# GGT1 (Glutathione hydrolase) in Felis catus

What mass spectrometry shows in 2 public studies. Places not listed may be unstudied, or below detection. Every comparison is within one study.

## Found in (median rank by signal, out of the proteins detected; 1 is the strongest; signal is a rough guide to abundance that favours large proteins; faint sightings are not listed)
renal medulla	no. 270 of 2400 (1 study)
renal cortex	no. 320 of 2600 (1 study)
urine	no. 130 of 200 (1 study)